## TG 57:10

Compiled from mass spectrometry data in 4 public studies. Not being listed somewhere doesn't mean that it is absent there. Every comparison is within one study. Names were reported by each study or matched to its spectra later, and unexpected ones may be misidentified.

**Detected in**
• liver (Mus musculus) | 2 studies
• blood plasma (Homo sapiens) | 1 study
• blood serum (Homo sapiens) | 1 study

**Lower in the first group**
• aged (112 weeks) vs young (8 weeks) [liver of male C57BL/6J mice]: 1.7× (n=5)